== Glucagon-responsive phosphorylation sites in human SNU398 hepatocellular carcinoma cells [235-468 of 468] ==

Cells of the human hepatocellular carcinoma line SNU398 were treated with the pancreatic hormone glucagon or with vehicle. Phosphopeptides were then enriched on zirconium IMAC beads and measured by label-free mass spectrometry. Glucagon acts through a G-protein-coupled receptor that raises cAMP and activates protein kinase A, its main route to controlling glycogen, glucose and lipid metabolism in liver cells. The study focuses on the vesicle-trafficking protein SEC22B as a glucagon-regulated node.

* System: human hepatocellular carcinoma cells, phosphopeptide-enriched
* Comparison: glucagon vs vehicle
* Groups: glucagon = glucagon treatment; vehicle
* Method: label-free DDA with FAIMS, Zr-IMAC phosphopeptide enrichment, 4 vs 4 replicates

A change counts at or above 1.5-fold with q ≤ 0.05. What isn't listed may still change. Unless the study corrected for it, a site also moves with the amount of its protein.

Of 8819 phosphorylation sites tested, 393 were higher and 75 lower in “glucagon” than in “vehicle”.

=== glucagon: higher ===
* DET1- and DDB1-associated protein 1 (DDA1 S33) [Q9BW61] | 9.4×
* Condensin complex subunit 2 (NCAPH S70) [Q15003] | 9.4×
* Disks large homolog 5 (DLG5 S972) [Q8TDM6] | 9.4×
* Protein PRRC2C (PRRC2C S1542) [Q9Y520] | 9.3×
* Refilin-B (RFLNB S6) [Q8N5W9] | 9.1×
* Zinc finger CCHC domain-containing protein 17 (ZCCHC17 S114) [Q9NP64] | 8.9×
* FHF complex subunit HOOK-interacting protein 1B (FHIP1B S859) [Q8N612] | 8.8×
* SAM and SH3 domain-containing protein 1 (SASH1 S442) [O94885] | 8.8×
* Microtubule-associated protein tau (MAPT S531) [P10636] | 8.7×
* Biorientation of chromosomes in cell division protein 1-like 1 (BOD1L1 S800) [Q8NFC6] | 8.7×
* Voltage-dependent calcium channel beta subunit-associated regulatory protein (CBARP S133) [Q8N350] | 8.6×
* Large proline-rich protein BAG6 (BAG6 T1053) [P46379] | 8.6×
* Pumilio homolog 2 (PUM2 S67) [Q8TB72] | 8.6×
* pre-mRNA 3' end processing protein WDR33 (WDR33 S1219) [Q9C0J8] | 8.5×
* Histone-lysine N-methyltransferase 2C (KMT2C S2068) [Q8NEZ4] | 8.5×
* Telomere-associated protein RIF1 (RIF1 S2205) [Q5UIP0] | 8.4×
* Transcription factor BTF3 (BTF3 S173) [P20290] | 8.3×
* Glutamine--tRNA ligase (QARS1 S70) [P47897] | 8.2×
* Unconventional myosin-IXb (MYO9B S1354) [Q13459] | 8.2×
* Apoptotic chromatin condensation inducer in the nucleus (ACIN1 S561) [Q9UKV3] | 7.8×
* Centrosomal protein of 170 kDa (CEP170 T644) [Q5SW79] | 7.8×
* Serine/threonine-protein kinase SIK3 (SIK3 S626) [Q9Y2K2] | 7.7×
* Bromodomain and WD repeat-containing protein 1 (BRWD1 S696) [Q9NSI6] | 7.5×
* Serine/threonine-protein kinase 3 (STK3 S15) [Q13188] | 7.4×
* Integrator complex subunit 6-like (INTS6L S626) [Q5JSJ4] | 7.4×
* Menin (MEN1 S487) [O00255] | 7.3×
* ATR-interacting protein (ATRIP S518) [Q8WXE1] | 7.3×
* E3 ubiquitin-protein ligase RNF31 (RNF31 S466) [Q96EP0] | 7.2×
* Coiled-coil domain-containing protein 9 (CCDC9 S202) [Q9Y3X0] | 7.2×
* Misshapen-like kinase 1 (MINK1 S701) [Q8N4C8] | 7.2×
* 26S proteasome regulatory subunit 10B (PSMC6 S244) [P62333] | 7.1×
* CDK5 and ABL1 enzyme substrate 1 (CABLES1 T415) [Q8TDN4] | 7.1×
* 7SK snRNA methylphosphate capping enzyme (MEPCE S152) [Q7L2J0] | 6.9×
* Matrin-3 (MATR3 S188) [P43243] | 6.7×
* LIM domain-containing protein ajuba (AJUBA S79) [Q96IF1] | 6.5×
* Regulation of nuclear pre-mRNA domain-containing protein 2 (RPRD2 S1099) [Q5VT52] | 6.4×
* KN motif and ankyrin repeat domain-containing protein 2 (KANK2 S406) [Q63ZY3] | 6.3×
* DNA-binding protein inhibitor ID-2 (ID2 S14) [Q02363] | 6.2×
* DNA-dependent protein kinase catalytic subunit (PRKDC S893) [P78527] | 6.2×
* Regulatory-associated protein of mTOR (RPTOR S721) [Q8N122] | 6.2×
* RNA-binding protein FXR1 (FXR1 S464) [P51114] | 6.1×
* AT-rich interactive domain-containing protein 3A (ARID3A S353) [Q99856] | 6.1×
* E3 ubiquitin-protein ligase RNF8 (RNF8 S157) [O76064] | 6.1×
* Protein unc-45 homolog A (UNC45A S472) [Q9H3U1] | 6×
* Biogenesis of lysosome-related organelles complex 1 subunit 5 (BLOC1S5 S25) [Q8TDH9] | 5.9×
* Proliferation marker protein Ki-67 (MKI67 S507) [P46013] | 5.8×
* Cytoplasmic dynein 1 heavy chain 1 (DYNC1H1 S1230) [Q14204] | 5.8×
* Zinc finger protein 106 (ZNF106 S937) [Q9H2Y7] | 5.8×
* Nuclear mitotic apparatus protein 1 (NUMA1 S1991) [Q14980] | 5.7×
* Protein FAM53C (FAM53C S232) [Q9NYF3] | 5.6×
* Rho GTPase-activating protein 35 (ARHGAP35 S1150) [Q9NRY4] | 5.6×
* Helicase SRCAP (SRCAP T2724) [Q6ZRS2] | 5.6×
* SRC kinase signaling inhibitor 1 (SRCIN1 S45) [Q9C0H9] | 5.5×
* Inactive rhomboid protein 2 (RHBDF2 S239) [Q6PJF5] | 5.5×
* Voltage-dependent calcium channel beta subunit-associated regulatory protein (CBARP T154) [Q8N350] | 5.5×
* Sorting nexin-14 (SNX14 S485) [Q9Y5W7] | 5.4×
* La-related protein 4B (LARP4B S568) [Q92615] | 5.4×
* Serine/threonine-protein kinase WNK2 (WNK2 S1889) [Q9Y3S1] | 5.4×
* Phosphatidylinositol 4-kinase beta (PI4KB S511) [Q9UBF8] | 5.3×
* Afadin- and alpha-actinin-binding protein (SSX2IP S452) [Q9Y2D8] | 5.3×
* ETS domain-containing transcription factor ERF (ERF S531) [P50548] | 5.3×
* ARF GTPase-activating protein GIT2 (GIT2 S415) [Q14161] | 5.3×
* Phospholipid phosphatase-related protein type 3 (PLPPR3 S353) [Q6T4P5] | 5.3×
* U3 small nucleolar RNA-associated protein 14 homolog A (UTP14A S434) [Q9BVJ6] | 5.2×
* LIM domain only protein 7 (LMO7 S300) [Q8WWI1] | 5.2×
* Nuclear factor of activated T-cells, cytoplasmic 1 (NFATC1 S245) [O95644] | 5.2×
* Calmodulin-regulated spectrin-associated protein 1 (CAMSAP1 S629) [Q5T5Y3] | 5.1×
* MAP7 domain-containing protein 1 (MAP7D1 S116) [Q3KQU3] | 5.1×
* Calpastatin (CAST S133) [P20810] | 5.1×
* Citron Rho-interacting kinase (CIT S480) [O14578] | 5×
* Adapter molecule crk (CRK S125) [P46108] | 5×
* 6-phosphofructo-2-kinase/fructose-2,6-bisphosphatase 3 (PFKFB3 S461) [Q16875] | 4.9×
* Ras-responsive element-binding protein 1 (RREB1 S175) [Q92766] | 4.9×
* GRIP and coiled-coil domain-containing protein 2 (GCC2 T1500) [Q8IWJ2] | 4.9×
* Serine/threonine-protein kinase Nek4 (NEK4 S661) [P51957] | 4.8×
* Fibroblast growth factor receptor substrate 2 (FRS2 S428) [Q8WU20] | 4.8×
* Bcl2-associated agonist of cell death (BAD S118) [Q92934] | 4.8×
* Microtubule-associated protein 1A (MAP1A S1069) [P78559] | 4.8×
* Insulin receptor substrate 1 (IRS1 S862) [P35568] | 4.8×
* Lysine-specific demethylase 3B (KDM3B S798) [Q7LBC6] | 4.7×
* Grainyhead-like protein 1 homolog (GRHL1 S95) [Q9NZI5] | 4.7×
* E3 ubiquitin-protein ligase MIB2 (MIB2 S251) [Q96AX9] | 4.7×
* Rho guanine nucleotide exchange factor 17 (ARHGEF17 S142) [Q96PE2] | 4.6×
* Filamin-A (FLNA S2152) [P21333] | 4.6×
* MICOS complex subunit MIC60 (IMMT S34) [Q16891] | 4.6×
* Probable ATP-dependent RNA helicase DDX10 (DDX10 S539) [Q13206] | 4.5×
* AT-rich interactive domain-containing protein 5B (ARID5B S264) [Q14865] | 4.5×
* Cystin-1 (CYS1 S17) [Q717R9] | 4.5×
* Zinc finger protein GLI1 (GLI1 S640) [P08151] | 4.4×
* Endoplasmic reticulum transmembrane helix translocase (ATP13A1 S935) [Q9HD20] | 4.4×
* 1-phosphatidylinositol 3-phosphate 5-kinase (PIKFYVE S307) [Q9Y2I7] | 4.4×
* RNA demethylase ALKBH5 (ALKBH5 S361) [Q6P6C2] | 4.4×
* Leucine zipper protein 1 (LUZP1 S569) [Q86V48] | 4.4×
* Abnormal spindle-like microcephaly-associated protein (ASPM S170) [Q8IZT6] | 4.4×
* Inositol 1,4,5-trisphosphate-gated calcium channel ITPR1 (ITPR1 S1764) [Q14643] | 4.4×
* Girdin (CCDC88A S1820) [Q3V6T2] | 4.4×
* NGFI-A-binding protein 1 (NAB1 S395) [Q13506] | 4.4×
* Alsin (ALS2 S483) [Q96Q42] | 4.3×
* Sperm-associated antigen 1 (SPAG1 S423) [Q07617] | 4.3×
* 6-phosphofructo-2-kinase/fructose-2,6-bisphosphatase 2 (PFKFB2 S466) [O60825] | 4.3×
* 5'-3' exoribonuclease 2 (XRN2 S678) [Q9H0D6] | 4.3×
* Roquin-2 (RC3H2 S1119) [Q9HBD1] | 4.2×
* TBC1 domain family member 10B (TBC1D10B S687) [Q4KMP7] | 4.2×
* mRNA decay activator protein ZFP36L1 (ZFP36L1 S54) [Q07352] | 4.1×
* Nuclear receptor corepressor 1 (NCOR1 S70) [O75376] | 4.1×
* Centrosomal protein of 170 kDa protein B (CEP170B S1179) [Q9Y4F5] | 4.1×
* Leucyl-cystinyl aminopeptidase (LNPEP S91) [Q9UIQ6] | 4.1×
* Biorientation of chromosomes in cell division protein 1-like 1 (BOD1L1 S635) [Q8NFC6] | 4.1×
* Serine/threonine-protein phosphatase 2A 56 kDa regulatory subunit delta isoform (PPP2R5D S573) [Q14738] | 4.1×
* Neuron navigator 1 (NAV1 S452) [Q8NEY1] | 4×
* Protein FAM83H (FAM83H S1003) [Q6ZRV2] | 4×
* E3 ubiquitin-protein ligase RNF19A (RNF19A S66) [Q9NV58] | 4×
* Nuclear factor of activated T-cells, cytoplasmic 3 (NFATC3 S344) [Q12968] | 4×
* Rho GTPase-activating protein 31 (ARHGAP31 S1178) [Q2M1Z3] | 3.9×
* Glycogen phosphorylase, liver form (PYGL S430) [P06737] | 3.9×
* H(+)/Cl(-) exchange transporter 7 (CLCN7 S9) [P51798] | 3.9×
* Vimentin (VIM S39) [P08670] | 3.9×
* Forkhead box protein P4 (FOXP4 S291) [Q8IVH2] | 3.9×
* Rho guanine nucleotide exchange factor 2 (ARHGEF2 S886) [Q92974] | 3.9×
* RalBP1-associated Eps domain-containing protein 1 (REPS1 S272) [Q96D71] | 3.8×
* Ceroid-lipofuscinosis neuronal protein 6 (CLN6 S23) [Q9NWW5] | 3.8×
* Protein FAM241B (FAM241B S28) [Q96D05] | 3.8×
* A-kinase anchor protein 11 (AKAP11 S18) [Q9UKA4] | 3.8×
* Periphilin-1 (PPHLN1 S110) [Q8NEY8] | 3.7×
* Kinetochore protein NDC80 homolog (NDC80 S55) [O14777] | 3.7×
* EH domain-binding protein 1-like protein 1 (EHBP1L1 S1273) [Q8N3D4] | 3.7×
* SLAIN motif-containing protein 2 (SLAIN2 S413) [Q9P270] | 3.7×
* DENN domain-containing protein 1A (DENND1A S520) [Q8TEH3] | 3.6×
* Epidermal growth factor receptor kinase substrate 8 (EPS8 S685) [Q12929] | 3.6×
* PPP2R1A-PPP2R2A-interacting phosphatase regulator 1 (PABIR1 S62) [Q96E09] | 3.6×
* Protein piccolo (PCLO S906) [Q9Y6V0] | 3.6×
* DENN domain-containing protein 5B (DENND5B S1076) [Q6ZUT9] | 3.6×
* G-protein-signaling modulator 2 (GPSM2 S565) [P81274] | 3.6×
* Pumilio homolog 1 (PUM1 S709) [Q14671] | 3.6×
* Nucleolar and coiled-body phosphoprotein 1 (NOLC1 S686) [Q14978] | 3.5×
* Probable ATP-dependent RNA helicase DDX20 (DDX20 S500) [Q9UHI6] | 3.5×
* Proliferation marker protein Ki-67 (MKI67 S538) [P46013] | 3.5×
* FERM, ARHGEF and pleckstrin domain-containing protein 2 (FARP2 S389) [O94887] | 3.5×
* KN motif and ankyrin repeat domain-containing protein 2 (KANK2 S540) [Q63ZY3] | 3.5×
* MAP/microtubule affinity-regulating kinase 3 (MARK3 S419) [P27448] | 3.5×
* Trinucleotide repeat-containing gene 18 protein (TNRC18 S2543) [O15417] | 3.4×
* Bromo adjacent homology domain-containing 1 protein (BAHD1 S121) [Q8TBE0] | 3.4×
* TBC1 domain family member 1 (TBC1D1 T596) [Q86TI0] | 3.4×
* TGF-beta-activated kinase 1 and MAP3K7-binding protein 1 (TAB1 S7) [Q15750] | 3.4×
* Death-inducer obliterator 1 (DIDO1 S1456) [Q9BTC0] | 3.4×
* Intraflagellar transport protein 43 homolog (IFT43 S78) [Q96FT9] | 3.4×
* Regulator of microtubule dynamics protein 3 (RMDN3 S46) [Q96TC7] | 3.3×
* Microtubule-associated serine/threonine-protein kinase 1 (MAST1 S799) [Q9Y2H9] | 3.3×
* SCY1-like protein 2 (SCYL2 S677) [Q6P3W7] | 3.3×
* PR domain zinc finger protein 2 (PRDM2 S421) [Q13029] | 3.3×
* Pericentriolar material 1 protein (PCM1 S380) [Q15154] | 3.3×
* SUN domain-containing ossification factor (SUCO S1073) [Q9UBS9] | 3.3×
* LIM domain only protein 7 (LMO7 S751) [Q8WWI1] | 3.3×
* CTD small phosphatase-like protein 2 (CTDSPL2 S104) [Q05D32] | 3.3×
* Triosephosphate isomerase (TPI1 S21) [P60174] | 3.2×
* Tryptophan--tRNA ligase, cytoplasmic (WARS1 S467) [P23381] | 3.2×
* Bcl2-associated agonist of cell death (BAD S99) [Q92934] | 3.2×
* Putative RNA-binding protein 15B (RBM15B S562) [Q8NDT2] | 3.1×
* Serine/threonine-protein kinase ATR (ATR S435) [Q13535] | 3.1×
* Mitogen-activated protein kinase kinase kinase 2 (MAP3K2 S153) [Q9Y2U5] | 3.1×
* Ankyrin-3 (ANK3 S1459) [Q12955] | 3.1×
* Pumilio homolog 1 (PUM1 S229) [Q14671] | 3.1×
* Na(+)/H(+) exchange regulatory cofactor NHE-RF1 (NHERF1 S269) [O14745] | 3.1×
* Storkhead-box protein 1 (STOX1 S864) [Q6ZVD7] | 3.1×
* Acetyl-coenzyme A transporter 1 (SLC33A1 S22) [O00400] | 3×
* Sarcoma antigen 1 (SAGE1 S64) [Q9NXZ1] | 2.9×
* Signal-induced proliferation-associated protein 1 (SIPA1 S55) [Q96FS4] | 2.9×
* Transmembrane protein 131 (TMEM131 S1871) [Q92545] | 2.8×
* STE20-like serine/threonine-protein kinase (SLK S340) [Q9H2G2] | 2.8×
* Protein transport protein Sec16A (SEC16A S1369) [O15027] | 2.8×
* Cyclin-dependent kinase 17 (CDK17 S137) [Q00537] | 2.7×
* Occludin (OCLN S369) [Q16625] | 2.7×
* Protein FAM83H (FAM83H S936) [Q6ZRV2] | 2.7×
* Pleckstrin homology domain-containing family G member 3 (PLEKHG3 S614) [A1L390] | 2.7×
* Membrane-associated tyrosine- and threonine-specific cdc2-inhibitory kinase (PKMYT1 S479) [Q99640] | 2.7×
* Protein scribble homolog (SCRIB S1378) [Q14160] | 2.7×
* Tensin-3 (TNS3 S776) [Q68CZ2] | 2.6×
* Rho GTPase-activating protein 21 (ARHGAP21 S924) [Q5T5U3] | 2.6×
* Pleckstrin homology domain-containing family G member 3 (PLEKHG3 S741) [A1L390] | 2.6×
* Adenylate cyclase type 6 (ADCY6 S576) [O43306] | 2.6×
* Insulin receptor substrate 1 (IRS1 S330) [P35568] | 2.5×
* High affinity cAMP-specific and IBMX-insensitive 3',5'-cyclic phosphodiesterase 8A (PDE8A S457) [O60658] | 2.4×
* Tyrosine-protein phosphatase non-receptor type 3 (PTPN3 S357) [P26045] | 2.4×
* RBPJ-interacting and tubulin-associated protein 1 (RITA1 S248) [Q96K30] | 2.4×
* Drebrin-like protein (DBNL S269) [Q9UJU6] | 2.4×
* Transient receptor potential cation channel subfamily M member 7 (TRPM7 S1446) [Q96QT4] | 2.4×
* BMP-2-inducible protein kinase (BMP2K S1107) [Q9NSY1] | 2.4×
* Inner centromere protein (INCENP S72) [Q9NQS7] | 2.4×
* Mitogen-activated protein kinase kinase kinase 7 (MAP3K7 S439) [O43318] | 2.3×
* SH3 and multiple ankyrin repeat domains protein 2 (SHANK2 S852) [Q9UPX8] | 2.2×
* Ral GTPase-activating protein subunit alpha-2 (RALGAPA2 S820) [Q2PPJ7] | 2.2×
* TBC1 domain family member 22B (TBC1D22B S116) [Q9NU19] | 2.2×
* Heme oxygenase 1 (HMOX1 S188) [P09601] | 2.1×
* Serine/threonine-protein kinase D1 (PRKD1 S205) [Q15139] | 2.1×
* Pleckstrin homology-like domain family B member 1 (PHLDB1 S563) [Q86UU1] | 2.1×
* Neuron navigator 3 (NAV3 S1113) [Q8IVL0] | 2.1×
* Serine/threonine-protein kinase SIK2 (SIK2 S587) [Q9H0K1] | 2×
* SAM and SH3 domain-containing protein 1 (SASH1 S90) [O94885] | 2×
* Ubiquitin carboxyl-terminal hydrolase MINDY-1 (MINDY1 S441) [Q8N5J2] | 2×
* Brefeldin A-inhibited guanine nucleotide-exchange protein 2 (ARFGEF2 S277) [Q9Y6D5] | 2×
* Plasmolipin (PLLP S14) [Q9Y342] | 2×
* Ras-related protein Rab-18 (RAB18 S144) [Q9NP72] | 2×
* EH domain-binding protein 1-like protein 1 (EHBP1L1 S1257) [Q8N3D4] | 2×
* Protein regulator of cytokinesis 1 (PRC1 S554) [O43663] | 2×
* DENN domain-containing protein 4C (DENND4C S1325) [Q5VZ89] | 1.9×
* Eukaryotic translation initiation factor 4E transporter (EIF4ENIF1 S353) [Q9NRA8] | 1.9×
* DENN domain-containing protein 4C (DENND4C S1184) [Q5VZ89] | 1.9×
* LIM domain only protein 7 (LMO7 S1493) [Q8WWI1] | 1.9×
* Transcription initiation factor TFIID subunit 9B (TAF9B S147) [Q9HBM6] | 1.8×
* Serine/threonine-protein kinase WNK1 (WNK1 S2372) [Q9H4A3] | 1.8×
* Pleckstrin homology domain-containing family G member 2 (PLEKHG2 S1310) [Q9H7P9] | 1.8×
* Protein NDRG2 (NDRG2 S332) [Q9UN36] | 1.8×
* Cdc42 effector protein 4 (CDC42EP4 S18) [Q9H3Q1] | 1.8×
* Exophilin-5 (EXPH5 S1753) [Q8NEV8] | 1.8×
* Sorbin and SH3 domain-containing protein 1 (SORBS1 S465) [Q9BX66] | 1.7×
* G patch domain-containing protein 8 (GPATCH8 S1107) [Q9UKJ3] | 1.5×
* Zinc finger CCCH domain-containing protein 14 (ZC3H14 S327) [Q6PJT7] | 1.5×

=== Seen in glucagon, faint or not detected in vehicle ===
* Myosin light chain kinase, smooth muscle (MYLK S1773) [Q15746] | 4/4 replicates
* FYVE, RhoGEF and PH domain-containing protein 6 (FGD6 S605) [Q6ZV73] | 4/4 replicates
* Microtubule-associated protein 1A (MAP1A S909) [P78559] | 4/4 replicates
* Ribosomal biogenesis protein LAS1L (LAS1L S441) [Q9Y4W2] | 4/4 replicates
* Large ribosomal subunit protein uL3 (RPL3 S13) [P39023] | 4/4 replicates
* Cleavage and polyadenylation specificity factor subunit 1 (CPSF1 S168) [Q10570] | 4/4 replicates
* FK506-binding protein 15 (FKBP15 S619) [Q5T1M5] | 4/4 replicates
* Zinc finger protein GLI2 (GLI2 S234) [P10070] | 4/4 replicates
* Double-strand break repair protein MRE11 (MRE11 S619) [P49959] | 4/4 replicates
* Heterogeneous nuclear ribonucleoprotein D0 (HNRNPD T127) [Q14103] | 4/4 replicates
* Far upstream element-binding protein 1 (FUBP1 S99) [Q96AE4] | 4/4 replicates
* Zinc finger protein 609 (ZNF609 T381) [O15014] | 4/4 replicates
* Ataxin-2-like protein (ATXN2L S500) [Q8WWM7] | 4/4 replicates
* Protein FAM53C (FAM53C S150) [Q9NYF3] | 4/4 replicates
* ATP-dependent RNA helicase DHX30 (DHX30 T1117) [Q7L2E3] | 4/4 replicates
* TATA element modulatory factor (TMF1 S102) [P82094] | 4/4 replicates
* Ras-specific guanine nucleotide-releasing factor RalGPS2 (RALGPS2 S37) [Q86X27] | 4/4 replicates